## Insoluble proteome of Hsf1-depleted, Msn2/Msn4-deleted yeast after 30 min at 42 °C versus 25 °C

These yeast lack MSN2 and MSN4, and Hsf1 was removed from the nucleus by rapamycin-induced anchor-away, which switches off most of the transcriptional heat stress response. The cells were heated to 42 °C for 30 min or kept at 25 °C. The insoluble fraction after ultracentrifugation was analysed, so changes reflect both altered protein levels and heat-induced aggregation.

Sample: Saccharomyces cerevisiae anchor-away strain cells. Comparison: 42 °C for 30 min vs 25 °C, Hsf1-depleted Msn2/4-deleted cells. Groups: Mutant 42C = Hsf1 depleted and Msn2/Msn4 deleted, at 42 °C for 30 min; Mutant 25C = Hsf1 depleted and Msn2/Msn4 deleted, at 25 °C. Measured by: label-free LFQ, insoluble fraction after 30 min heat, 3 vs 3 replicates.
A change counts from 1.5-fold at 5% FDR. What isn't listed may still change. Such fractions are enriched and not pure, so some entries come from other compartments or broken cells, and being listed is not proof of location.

Of 3110 proteins compared, 256 were higher and 108 lower in “Mutant 42C” than in “Mutant 25C”.

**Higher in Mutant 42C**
Gene	Protein name	Fold change	Replicates agreeing	q
CMK2	Calcium/calmodulin-dependent protein kinase II	350-fold	3/3	8e-07
DIA1	Protein DIA1	40-fold	3/3	4e-05
TSR4	20S rRNA accumulation protein 4	17-fold	3/3	0.008
HSP150	Cell wall mannoprotein HSP150	13-fold	3/3	4e-05
YOR385W	Uncharacterized protein YOR385W	13-fold	3/3	0.002
UBA4	Adenylyltransferase and sulfurtransferase UBA4	13-fold	3/3	0.0007
CIT2	Citrate synthase, peroxisomal	12-fold	3/3	6e-05
GYP7	GTPase-activating protein GYP7	10-fold	3/3	0.002
HMLALPHA2/MATALPHA2	Silenced mating-type protein ALPHA2	9.8-fold	3/3	0.005
YNL108C	Uncharacterized protein YNL108C	8.9-fold	3/3	0.005
GGA1	ADP-ribosylation factor-binding protein GGA1	7.9-fold	3/3	0.007
PPM2	tRNA wybutosine-synthesizing protein 4	7.7-fold	3/3	0.002
GLO1	Glyoxalase I	7.4-fold	3/3	0.001
CAR2	Ornithine aminotransferase	7.2-fold	3/3	0.01
CCW12	Covalently-linked cell wall protein 12	6.7-fold	3/3	0.0001
GAT1	Transcriptional regulatory protein GAT1	5.7-fold	2/2	0.03
YKL033W-A	Probable pseudouridine-5'-phosphatase YKL033W-A	5.7-fold	3/3	0.0007
HSP42	Heat shock protein 42	5.6-fold	3/3	0.02
UBP13	Ubiquitin carboxyl-terminal hydrolase 13	5.5-fold	3/3	0.02
PRB1	Cerevisin	5.4-fold	3/3	0.0002
RKM1	Ribosomal lysine N-methyltransferase 1	5.3-fold	3/3	0.008
CKI1	Choline kinase	5.3-fold	3/3	0.0007
GRX5	Monothiol glutaredoxin-5, mitochondrial	5.2-fold	3/3	0.003
GPH1	Glycogen phosphorylase	5.2-fold	2/2	0.03
ARO10	Transaminated amino acid decarboxylase	5-fold	3/3	4e-05
GPM3	Phosphoglycerate mutase 3	4.9-fold	3/3	0.01
PEX19	Peroxisomal membrane protein import receptor PEX19	4.7-fold	3/3	0.02
MNE1	Protein MNE1	4.7-fold	3/3	0.01
LIA1	Deoxyhypusine hydroxylase	4.5-fold	3/3	0.0006
SWA2	Auxilin-like clathrin uncoating factor SWA2	4.4-fold	3/3	0.008
YGR117C	Uncharacterized protein YGR117C	4.4-fold	3/3	0.009
GDE1	Glycerophosphocholine phosphodiesterase GDE1	4.3-fold	3/3	0.02
GSH1	Glutamate--cysteine ligase	4.3-fold	3/3	0.008
RCN2	Regulator of calcineurin 2	4.3-fold	3/3	0.003
FAP7	Adenylate kinase isoenzyme 6 homolog FAP7	4.2-fold	3/3	0.003
UTR4	Enolase-phosphatase E1	4.2-fold	3/3	0.002
CCA1	CCA tRNA nucleotidyltransferase, mitochondrial	4.2-fold	3/3	0.03
URA3	Orotidine 5'-phosphate decarboxylase	4.1-fold	3/3	0.0004
CYM1	Presequence protease, mitochondrial	4.1-fold	3/3	0.0006
OLA1	Obg-like ATPase 1	4-fold	3/3	4e-05
OTU1	Ubiquitin thioesterase OTU1	4-fold	3/3	0.003
BRO1	Vacuolar-sorting protein BRO1	4-fold	3/3	0.008
STE23	A-factor-processing enzyme	3.9-fold	3/3	0.002
TRL1	tRNA ligase	3.8-fold	3/3	0.007
UBP15	Ubiquitin carboxyl-terminal hydrolase 15	3.8-fold	3/3	0.05
YJL068C	S-formylglutathione hydrolase	3.8-fold	3/3	0.05
MCM7	DNA replication licensing factor MCM7	3.8-fold	3/3	0.0006
BCP1	Protein BCP1	3.7-fold	3/3	0.0006
YOR131C	Uncharacterized hydrolase YOR131C	3.7-fold	3/3	0.003
MCM3	DNA replication licensing factor MCM3	3.6-fold	3/3	0.0003
RTS3	Protein phosphatase type 2A regulatory subunit RTS3	3.4-fold	3/3	0.008
HCH1	Hsp90 co-chaperone HCH1	3.4-fold	3/3	0.0006
APA1	Protein APA1	3.4-fold	3/3	0.0006
TRM12	tRNA wybutosine-synthesizing protein 2	3.4-fold	3/3	0.009
EMW1	Essential for maintenance of the cell wall protein 1	3.4-fold	3/3	0.0001
SNF1	Carbon catabolite-derepressing protein kinase	3.4-fold	3/3	0.01
PNP1	Purine nucleoside phosphorylase	3.4-fold	3/3	0.01
ADI1	Acireductone dioxygenase	3.4-fold	3/3	0.008
MRP8	Uncharacterized protein MRP8	3.3-fold	3/3	0.02
YNL208W	Uncharacterized protein YNL208W	3.3-fold	3/3	0.003
YLR179C	Uncharacterized protein YLR179C	3.3-fold	3/3	0.003
MLP1	Protein MLP1	3.2-fold	3/3	0.008
LTV1	Protein LTV1	3.2-fold	3/3	0.02
SQS1	Protein SQS1	3.2-fold	3/3	0.03
BZZ1	Protein BZZ1	3.2-fold	3/3	0.009
ENT3	Epsin-3	3.1-fold	3/3	0.003
MYO1	Myosin-1	3.1-fold	3/3	0.003
SCW4	Probable family 17 glucosidase SCW4	3.1-fold	3/3	0.0006
APE1	Vacuolar aminopeptidase 1	3.1-fold	3/3	0.03
PBY1	Probable tubulin--tyrosine ligase PBY1	3.1-fold	3/3	0.02
ARI1	NADPH-dependent aldehyde reductase ARI1	3.1-fold	3/3	0.001
RRT2	Diphthine methyltransferase	3.1-fold	3/3	0.02
DMA1	E3 ubiquitin-protein ligase DMA1	3-fold	3/3	0.003
SKT5	Chitin synthase regulator SKT5	3-fold	3/3	0.01
YBR238C	RNA-binding protein RMD9-like, mitochondrial	3-fold	3/3	0.01
BUD7	Bud site selection protein 7	3-fold	3/3	0.03
UTH1	Probable secreted beta-glucosidase UTH1	2.9-fold	3/3	0.002
OYE2	NADPH dehydrogenase 2	2.9-fold	3/3	0.0002
KCC4	Probable serine/threonine-protein kinase KCC4	2.9-fold	3/3	0.008
ARO9	Aromatic amino acid aminotransferase 2	2.9-fold	3/3	0.007
DLD3	D-2-hydroxyglutarate--pyruvate transhydrogenase DLD3	2.9-fold	3/3	0.0001
TOS1	Probable circularly permuted 1,3-beta-glucanase TOS1	2.9-fold	3/3	0.001
RMT2	Protein arginine N-methyltransferase 2	2.9-fold	3/3	0.02
RAD51	DNA repair protein RAD51	2.8-fold	3/3	0.02
PPT1	Serine/threonine-protein phosphatase T	2.8-fold	3/3	0.002
TUM1	Thiosulfate sulfurtransferase TUM1	2.8-fold	3/3	0.03
SCW10	Probable family 17 glucosidase SCW10	2.8-fold	3/3	0.03
ERG8	Phosphomevalonate kinase	2.8-fold	3/3	0.02
MCM6	DNA replication licensing factor MCM6	2.7-fold	3/3	0.007
FSH3	Family of serine hydrolases 3	2.7-fold	3/3	0.003
SQT1	Ribosome assembly protein SQT1	2.7-fold	3/3	0.02
RTK1	Probable serine/threonine-protein kinase RTK1	2.7-fold	3/3	0.03
ALT1	Alanine aminotransferase, mitochondrial	2.7-fold	3/3	0.003
YCR051W	Ankyrin repeat-containing protein YCR051W	2.7-fold	3/3	0.006
TIP41	Type 2A phosphatase activator TIP41	2.7-fold	3/3	0.02
CYK3	Cytokinesis protein 3	2.6-fold	3/3	0.02
HSP26	Heat shock protein 26	2.6-fold	3/3	0.0006
CTF4	DNA polymerase alpha-binding protein	2.6-fold	3/3	0.03
TAE1	Alpha N-terminal protein methyltransferase 1	2.6-fold	3/3	0.003
DAS2	Putative uridine kinase DAS2	2.6-fold	3/3	0.01
SCH9	Serine/threonine-protein kinase SCH9	2.6-fold	3/3	0.02
GYL1	Probable GTPase-activating protein GYL1	2.6-fold	3/3	0.02
KIC1	Serine/threonine-protein kinase KIC1	2.5-fold	3/3	0.02
BUD6	Bud site selection protein 6	2.5-fold	3/3	0.02
COG3	Conserved oligomeric Golgi complex subunit 3	2.5-fold	3/3	0.006
SIM1	Probable secreted beta-glucosidase SIM1	2.5-fold	3/3	0.004
NFU1	NifU-like protein, mitochondrial	2.5-fold	3/3	0.02
DCP1	mRNA-decapping enzyme subunit 1	2.4-fold	3/3	0.009
FCY1	Cytosine deaminase	2.4-fold	3/3	0.02
BOI2	BEM1-interacting protein 2	2.4-fold	3/3	0.008
MCM2	DNA replication licensing factor MCM2	2.4-fold	3/3	0.002
EFM5	Protein-lysine N-methyltransferase EFM5	2.4-fold	3/3	0.003
MAE1	NAD-dependent malic enzyme, mitochondrial	2.4-fold	3/3	0.0007
AIP1	Actin-interacting protein 1	2.4-fold	3/3	0.04
VID27	Vacuolar import and degradation protein 27	2.4-fold	3/3	0.01
BUD32	EKC/KEOPS complex subunit BUD32	2.4-fold	3/3	0.02
UPF3	Nonsense-mediated mRNA decay protein 3	2.3-fold	3/3	0.02
IDI1	Isopentenyl-diphosphate delta-isomerase	2.3-fold	3/3	0.003
GLR1	Glutathione reductase	2.3-fold	3/3	0.004
GIM5	Prefoldin subunit 5	2.3-fold	3/3	0.04
BBC1	Myosin tail region-interacting protein MTI1	2.3-fold	3/3	0.05
MET7	Folylpolyglutamate synthase	2.3-fold	3/3	0.02
SER3	D-3-phosphoglycerate dehydrogenase 1	2.2-fold	3/3	0.04
ARO1	Pentafunctional AROM polypeptide	2.2-fold	3/3	0.003
PAA1	Polyamine N-acetyltransferase 1	2.2-fold	3/3	0.03
RPB3	DNA-directed RNA polymerase II subunit RPB3	2.2-fold	3/3	0.03
MTR10	mRNA transport regulator MTR10	2.2-fold	3/3	0.04
YEF3	Elongation factor 3A	2.2-fold	3/3	0.002
PCK1	Phosphoenolpyruvate carboxykinase (ATP)	2.1-fold	3/3	0.007
TRP2	Anthranilate synthase component 1	2.1-fold	3/3	0.004
PUP1	Proteasome subunit beta type-2	2.1-fold	3/3	0.01
SHS1	Seventh homolog of septin 1	2.1-fold	3/3	0.003
MCM5	Minichromosome maintenance protein 5	2.1-fold	3/3	0.01
APE4	Aspartyl aminopeptidase 4	2.1-fold	3/3	0.02
YGR250C	Uncharacterized RNA-binding protein YGR250C	2.1-fold	3/3	0.02
TDH2	Glyceraldehyde-3-phosphate dehydrogenase 2	2.1-fold	3/3	0.01
DLD2	D-2-hydroxyglutarate--pyruvate transhydrogenase DLD2	2.1-fold	3/3	0.04
SMT3	Ubiquitin-like protein SMT3	2.1-fold	3/3	0.02
HOG1	Mitogen-activated protein kinase HOG1	2.1-fold	3/3	0.01
PET54	Protein PET54	2.1-fold	3/3	0.04
HMT1	Protein arginine N-methyltransferase 1	2.1-fold	3/3	0.003
TAH11	Cell division cycle protein CDT1	2-fold	3/3	0.01
YBR056W	Uncharacterized glycosyl hydrolase YBR056W	2-fold	3/3	0.03
GCN20	Protein GCN20	2-fold	3/3	0.003
ENO1	Enolase 1	2-fold	3/3	0.007
REP2	Partitioning protein REP2	2-fold	3/3	0.03
RIB2	Bifunctional protein RIB2	2-fold	3/3	0.04
TEF4	Elongation factor 1-gamma 2	2-fold	3/3	0.009
ENT1	Epsin-1	2-fold	3/3	0.04
PYP1	Polyol phosphate phosphatase PYP1	2-fold	3/3	0.002
ARO4	Phospho-2-dehydro-3-deoxyheptonate aldolase, tyrosine-inhibited	1.9-fold	3/3	0.008
SLT2	Mitogen-activated protein kinase SLT2/MPK1	1.9-fold	3/3	0.01
GPP1	Glycerol-1-phosphate phosphohydrolase 1	1.9-fold	3/3	0.003
SEC14	SEC14 cytosolic factor	1.9-fold	3/3	0.002
DBF2	Cell cycle protein kinase DBF2	1.9-fold	3/3	0.01
FBP26	Fructose-2,6-bisphosphatase	1.9-fold	3/3	0.03
NPT1	Nicotinate phosphoribosyltransferase	1.9-fold	3/3	0.008
UFD4	Ubiquitin fusion degradation protein 4	1.9-fold	3/3	0.04
YHB1	Flavohemoprotein	1.9-fold	3/3	0.006
LEU9	2-isopropylmalate synthase 2, mitochondrial	1.9-fold	3/3	0.02
MAS2	Mitochondrial-processing peptidase subunit alpha	1.9-fold	3/3	0.05
LAP2	Leucine aminopeptidase 2	1.9-fold	3/3	0.01
MET12	Methylenetetrahydrofolate reductase 1	1.9-fold	3/3	0.04
CIS3	Cell wall mannoprotein CIS3	1.8-fold	3/3	0.05
PRP22	Pre-mRNA-splicing factor ATP-dependent RNA helicase PRP22	1.8-fold	3/3	0.02
LOS1	Exportin-T	1.8-fold	3/3	0.009
PRM15	Phosphoribomutase	1.8-fold	3/3	0.02
YMR178W	Uncharacterized protein YMR178W	1.8-fold	3/3	0.03
CDC24	Cell division control protein 24	1.8-fold	3/3	0.04
RCK2	Serine/threonine-protein kinase RCK2	1.8-fold	3/3	0.03
RBG2	Ribosome-interacting GTPase 2	1.8-fold	3/3	0.003
REP1	Partitioning protein REP1	1.8-fold	3/3	0.03
CPA1	Carbamoyl phosphate synthase arginine-specific small chain	1.8-fold	3/3	0.01
ARC1	tRNA-aminoacylation cofactor ARC1	1.8-fold	3/3	0.02
TMA19	Translationally-controlled tumor protein homolog	1.8-fold	3/3	0.02
ARO2	Chorismate synthase ARO2	1.8-fold	3/3	0.01
WHI4	Protein WHI4	1.8-fold	3/3	0.03
MCM4	DNA replication licensing factor MCM4	1.8-fold	3/3	0.01
GPM1	Phosphoglycerate mutase 1	1.7-fold	3/3	0.01
SEC53	Phosphomannomutase	1.7-fold	3/3	0.004
DCP2	m7GpppN-mRNA hydrolase	1.7-fold	3/3	0.008
OSH7	Oxysterol-binding protein homolog 7	1.7-fold	3/3	0.02
ACO2	Homocitrate dehydratase, mitochondrial	1.7-fold	3/3	0.009
CYS3	Cystathionine gamma-lyase	1.7-fold	3/3	0.005
CPA2	Carbamoyl phosphate synthase arginine-specific large chain	1.7-fold	3/3	0.02
CDC19	Pyruvate kinase 1	1.7-fold	3/3	0.01
ILV2	Acetolactate synthase catalytic subunit, mitochondrial	1.7-fold	3/3	0.02
YOL098C	Uncharacterized protein YOL098C	1.7-fold	3/3	0.04
TRP3	Multifunctional tryptophan biosynthesis protein	1.6-fold	3/3	0.04
PIL1	Sphingolipid long chain base-responsive protein PIL1	1.6-fold	3/3	0.01
ZNG1	Zinc-regulated GTPase metalloprotein activator 1	1.6-fold	3/3	0.04
SFA1	S-(hydroxymethyl)glutathione dehydrogenase	1.6-fold	3/3	0.04
DED1	ATP-dependent RNA helicase DED1	1.6-fold	3/3	0.003
THS1	Threonine--tRNA ligase, cytoplasmic	1.6-fold	3/3	0.02
AAT1	Aspartate aminotransferase, mitochondrial	1.6-fold	3/3	0.02
PUT2	Delta-1-pyrroline-5-carboxylate dehydrogenase, mitochondrial	1.6-fold	3/3	0.02
YMR226C	NADP-dependent 3-hydroxy acid dehydrogenase	1.6-fold	3/3	0.02
ETT1	Enhancer of translation termination 1	1.6-fold	3/3	0.01
RPB11	DNA-directed RNA polymerase II subunit RPB11	1.6-fold	3/3	0.05
SMY1	Kinesin-related protein SMY1	1.6-fold	3/3	0.03
COG1	Conserved oligomeric Golgi complex subunit 1	1.6-fold	3/3	0.04
BAT2	Branched-chain-amino-acid aminotransferase, cytosolic	1.6-fold	3/3	0.007
CMD1	Calmodulin	1.6-fold	3/3	0.04
ARO8	Aromatic/aminoadipate aminotransferase 1	1.6-fold	3/3	0.008
PDC1	Pyruvate decarboxylase isozyme 1	1.6-fold	3/3	0.01
GGA2	ADP-ribosylation factor-binding protein GGA2	1.6-fold	3/3	0.03
LSC1	Succinate--CoA ligase [ADP-forming] subunit alpha, mitochondrial	1.6-fold	3/3	0.04
HXK2	Hexokinase-2	1.6-fold	3/3	0.005
MCX1	ATP-dependent clpX-like chaperone, mitochondrial	1.6-fold	3/3	0.02
HIS7	Imidazole glycerol phosphate synthase hisHF	1.6-fold	3/3	0.03
ALA1	Alanine--tRNA ligase, mitochondrial	1.6-fold	3/3	0.03
EIS1	Eisosome protein 1	1.6-fold	3/3	0.01
SPA2	Protein SPA2	1.6-fold	3/3	0.02
ENO2	Enolase 2	1.6-fold	3/3	0.01
PRS5	Ribose-phosphate pyrophosphokinase 5	1.6-fold	3/3	0.008
TRX1	Thioredoxin-1	1.6-fold	3/3	0.02
ADE17	Bifunctional purine biosynthesis protein ADE17	1.6-fold	3/3	0.05
PGI1	Glucose-6-phosphate isomerase	1.6-fold	3/3	0.01
GCN3	Translation initiation factor eIF2B subunit alpha	1.6-fold	3/3	0.04
BCY1	cAMP-dependent protein kinase regulatory subunit	1.6-fold	3/3	0.03
CDC11	Cell division control protein 11	1.6-fold	3/3	0.03
RIO1	Serine/threonine-protein kinase RIO1	1.6-fold	3/3	0.02
ADE57	Bifunctional purine biosynthetic protein ADE5,7	1.6-fold	3/3	0.04
PRE6	Proteasome subunit alpha type-4	1.6-fold	3/3	0.02
BAT1	Branched-chain-amino-acid aminotransferase, mitochondrial	1.5-fold	3/3	0.03
WHI3	Protein WHI3	1.5-fold	3/3	0.05
IDH2	Isocitrate dehydrogenase [NAD] subunit 2, mitochondrial	1.5-fold	3/3	0.01
PUP2	Proteasome subunit alpha type-5	1.5-fold	3/3	0.02
RNR2	Ribonucleoside-diphosphate reductase small chain 1	1.5-fold	3/3	0.02
SSA1	Heat shock protein SSA1	1.5-fold	3/3	0.008
SCL1	Proteasome subunit alpha type-1	1.5-fold	3/3	0.01
ACO1	Aconitate hydratase, mitochondrial	1.5-fold	3/3	0.04
VMA2	V-type proton ATPase subunit B	1.5-fold	3/3	0.008
YPK1	Serine/threonine-protein kinase YPK1	1.5-fold	3/3	0.03
CDC28	Cyclin-dependent kinase 1	1.5-fold	3/3	0.01
TRP5	Tryptophan synthase	1.5-fold	3/3	0.04
GPD2	Glycerol-3-phosphate dehydrogenase [NAD(+)] 2, mitochondrial	1.5-fold	3/3	0.02
DAK1	Dihydroxyacetone kinase 1	1.5-fold	3/3	0.02
MET17	Homocysteine/cysteine synthase	1.5-fold	3/3	0.03
GND1	6-phosphogluconate dehydrogenase, decarboxylating 1	1.5-fold	3/3	0.01
KEL3	Kelch repeat-containing protein 3	1.5-fold	3/3	0.04
CHA1	Catabolic L-serine/threonine dehydratase	1.5-fold	3/3	0.04
DRE2	Fe-S cluster assembly protein DRE2	1.5-fold	3/3	0.03

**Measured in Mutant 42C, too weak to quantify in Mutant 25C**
Gene	Protein name	Replicates detected
NRK1	Nicotinamide riboside kinase	3/3
MIT1	Transcriptional regulator MIT1	3/3
YNL190W	Hydrophilin YNL190W	3/3
NCW2	Cell wall biogenesis protein NCW2	3/3
MET14	Adenylyl-sulfate kinase	3/3
JNM1	Nuclear migration protein JNM1	3/3
ARG82	Inositol polyphosphate multikinase	3/3
BDF2	Bromodomain-containing factor 2	3/3
YKL069W	Free methionine-R-sulfoxide reductase	3/3
YER130C	Zinc finger protein YER130C	3/3
SED1	Cell wall protein SED1	3/3
HAC1	Transcriptional activator HAC1	3/3
YPR172W	Pyridoxamine 5'-phosphate oxidase homolog	3/3

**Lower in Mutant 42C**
Symbol	Protein	Fold change	Replicates agreeing	q
IMP3	U3 small nucleolar ribonucleoprotein protein IMP3	7.6-fold	3/3	0.03
SEN1	Helicase SEN1	4-fold	3/3	0.01
MSC1	Meiotic sister chromatid recombination protein 1	2.9-fold	3/3	0.04
YDL157C	Uncharacterized protein YDL157C, mitochondrial	2.8-fold	3/3	0.02
COA1	Cytochrome c oxidase assembly factor 1	2.6-fold	3/3	0.006
RPA14	DNA-directed RNA polymerase I subunit RPA14	2.5-fold	3/3	0.02
CAF130	Protein CAF130	2.3-fold	3/3	0.05
BUD20	Bud site selection protein 20	2.2-fold	3/3	0.003
RQT4	RQC trigger complex subunit RQT4	2.2-fold	3/3	0.03
FRE4	Ferric reductase transmembrane component 4	2.2-fold	3/3	0.02
RLP24	Ribosome biogenesis protein RLP24	2.2-fold	3/3	0.01
RSA1	Ribosome assembly 1 protein	2.2-fold	3/3	0.03
TRZ1	Ribonuclease Z	2.2-fold	3/3	0.04
TIM12	Mitochondrial import inner membrane translocase subunit TIM12	2.2-fold	3/3	0.03
MRT4	Ribosome assembly factor MRT4	2.1-fold	3/3	0.003
RLP7	Ribosome biogenesis protein RLP7	2.1-fold	3/3	0.002
UTP6	U3 small nucleolar RNA-associated protein 6	2.1-fold	3/3	0.002
TIM22	Mitochondrial import inner membrane translocase subunit TIM22	2-fold	3/3	0.02
CIC1	Proteasome-interacting protein CIC1	2-fold	3/3	0.001
YMR31	Alpha-ketoglutarate dehydrogenase subunit 4, mitochondrial	2-fold	3/3	0.02
NOP7	Pescadillo homolog	2-fold	3/3	0.004
NOG1	Nucleolar GTP-binding protein 1	2-fold	3/3	0.002
FCF1	rRNA-processing protein FCF1	1.9-fold	3/3	0.02
RRP14	Ribosomal RNA-processing protein 14	1.9-fold	3/3	0.03
BUD21	U3 small nucleolar RNA-associated protein 16	1.9-fold	3/3	0.02
NUP49	Nucleoporin NUP49/NSP49	1.9-fold	3/3	0.03
RPA34	DNA-directed RNA polymerase I subunit RPA34	1.9-fold	3/3	0.003
FCF2	rRNA-processing protein FCF2	1.9-fold	3/3	0.03
NOG2	Nucleolar GTP-binding protein 2	1.9-fold	3/3	0.003
NHP6A	Non-histone chromosomal protein 6A	1.9-fold	3/3	0.003
NOP6	Nucleolar protein 6	1.9-fold	3/3	0.01
CYC1	Cytochrome c isoform 1	1.9-fold	3/3	0.008
RRP9	Ribosomal RNA-processing protein 9	1.8-fold	3/3	0.003
SEC17	Alpha-soluble NSF attachment protein	1.8-fold	3/3	0.003
RRP5	rRNA biogenesis protein RRP5	1.8-fold	3/3	0.002
INO80	Chromatin-remodeling ATPase INO80	1.8-fold	3/3	0.04
RTT102	Regulator of Ty1 transposition protein 102	1.8-fold	3/3	0.02
RRP1	Ribosomal RNA-processing protein 1	1.8-fold	3/3	0.008
PHO86	Inorganic phosphate transporter PHO86	1.8-fold	3/3	0.02
UTP9	U3 small nucleolar RNA-associated protein 9	1.8-fold	3/3	0.007
AAC1	ADP,ATP carrier protein 1	1.8-fold	3/3	0.008
EGD2	Nascent polypeptide-associated complex subunit alpha	1.8-fold	3/3	0.002
UTP4	U3 small nucleolar RNA-associated protein 4	1.8-fold	3/3	0.003
UTP10	U3 small nucleolar RNA-associated protein 10	1.8-fold	3/3	0.003
NSA1	Ribosome biogenesis protein NSA1	1.8-fold	3/3	0.007
TMA16	Translation machinery-associated protein 16	1.8-fold	3/3	0.03
UTP15	U3 small nucleolar RNA-associated protein 15	1.8-fold	3/3	0.005
NSR1	Nuclear localization sequence-binding protein	1.8-fold	3/3	0.006
EMG1	Ribosomal RNA small subunit methyltransferase NEP1	1.7-fold	3/3	0.008
SEC72	Translocation protein SEC72	1.7-fold	3/3	0.03
MPP10	U3 small nucleolar RNA-associated protein MPP10	1.7-fold	3/3	0.01
UTP13	U3 small nucleolar RNA-associated protein 13	1.7-fold	3/3	0.003
RPF2	Ribosome biogenesis protein RPF2	1.7-fold	3/3	0.007
SOF1	Protein SOF1	1.7-fold	3/3	0.004
RPF1	Ribosome production factor 1	1.7-fold	3/3	0.01
SNU13	13 kDa ribonucleoprotein-associated protein	1.7-fold	3/3	0.03
HAS1	ATP-dependent RNA helicase HAS1	1.7-fold	3/3	0.008
MAK21	Ribosome biogenesis protein MAK21	1.7-fold	3/3	0.004
GAR1	H/ACA ribonucleoprotein complex subunit GAR1	1.7-fold	3/3	0.01
ERB1	Ribosome biogenesis protein ERB1	1.7-fold	3/3	0.003
PWP2	Periodic tryptophan protein 2	1.7-fold	3/3	0.01
UTP20	U3 small nucleolar RNA-associated protein 20	1.7-fold	3/3	0.005
RSA3	Ribosome assembly protein 3	1.7-fold	3/3	0.04
UTP22	U3 small nucleolar RNA-associated protein 22	1.7-fold	3/3	0.009
LOC1	60S ribosomal subunit assembly/export protein LOC1	1.7-fold	3/3	0.02
NOP9	Nucleolar protein 9	1.7-fold	3/3	0.02
BRX1	Ribosome biogenesis protein BRX1	1.7-fold	3/3	0.01
SAS10	Something about silencing protein 10	1.7-fold	3/3	0.02
DRS1	ATP-dependent RNA helicase DRS1	1.6-fold	3/3	0.03
SPC2	Signal peptidase complex subunit 2	1.6-fold	3/3	0.03
NOP2	25S rRNA (cytosine(2870)-C(5))-methyltransferase	1.6-fold	3/3	0.003
NOC2	Nucleolar complex protein 2	1.6-fold	3/3	0.005
HEH2	Inner nuclear membrane protein HEH2	1.6-fold	3/3	0.03
CKA2	Casein kinase II subunit alpha'	1.6-fold	3/3	0.01
YHR127W	Uncharacterized protein YHR127W	1.6-fold	3/3	0.04
NUP116	Nucleoporin NUP116/NSP116	1.6-fold	3/3	0.01
YTM1	Ribosome biogenesis protein YTM1	1.6-fold	3/3	0.008
RPS22B/RPS22A	Small ribosomal subunit protein uS8B	1.6-fold	3/3	0.03
PWP1	Periodic tryptophan protein 1	1.6-fold	3/3	0.03
PEX11	Peroxisomal membrane protein PMP27	1.6-fold	3/3	0.02
UTP23	rRNA-processing protein UTP23	1.6-fold	3/3	0.02
KRE33	RNA cytidine acetyltransferase	1.6-fold	3/3	0.01
YRF1-8/YRF1-5/YRF1-1	Y' element ATP-dependent helicase protein 1 copy 8	1.6-fold	3/3	0.03
NOP4	Nucleolar protein 4	1.6-fold	3/3	0.01
MTR4	ATP-dependent RNA helicase DOB1	1.6-fold	3/3	0.005
UTP5	U3 small nucleolar RNA-associated protein 5	1.6-fold	3/3	0.03
CBF5	H/ACA ribonucleoprotein complex subunit CBF5	1.6-fold	3/3	0.009
RDL1	Thiosulfate:glutathione sulfurtransferase	1.6-fold	3/3	0.02
NOP14	Nucleolar complex protein 14	1.6-fold	3/3	0.03
PUF6	Pumilio homology domain family member 6	1.6-fold	3/3	0.01
RIX1	Pre-rRNA-processing protein RIX1	1.6-fold	3/3	0.03
HHO1	Histone H1	1.6-fold	3/3	0.02
DBP3	ATP-dependent RNA helicase DBP3	1.6-fold	3/3	0.005
HTB2/HTB1	Histone H2B.2	1.6-fold	3/3	0.01
NOP53	Ribosome biogenesis protein NOP53	1.6-fold	3/3	0.04
PNO1	Pre-rRNA-processing protein PNO1	1.6-fold	3/3	0.02
SRC1	Inner nuclear membrane protein SRC1	1.5-fold	3/3	0.03
NOP58	Nucleolar protein 58	1.5-fold	3/3	0.006
MAK16	Protein MAK16	1.5-fold	3/3	0.05
EAP1	Protein EAP1	1.5-fold	3/3	0.04
ERG25	C-4 methylsterol oxidase ERG25	1.5-fold	3/3	0.03
MRPL13	Large ribosomal subunit protein mL50	1.5-fold	3/3	0.01
MRD1	Multiple RNA-binding domain-containing protein 1	1.5-fold	3/3	0.04
ALG12	Dol-P-Man:Man(7)GlcNAc(2)-PP-Dol alpha-1,6-mannosyltransferase	1.5-fold	3/3	0.04
NAN1	NET1-associated nuclear protein 1	1.5-fold	3/3	0.008
DBP10	ATP-dependent RNA helicase DBP10	1.5-fold	3/3	0.05
NOP13	Nucleolar protein 13	1.5-fold	3/3	0.04
UTP7	U3 small nucleolar RNA-associated protein 7	1.5-fold	3/3	0.05

The calmodulin-dependent kinase CMK2 shows the largest rise. Several nucleolar ribosome biogenesis factors (NOP7, NOG1, NOG2, RLP24, UTP6, IMP3) are lower in the pellet. The small heat shock protein HSP42 still rises, though less than in cells with an intact stress response.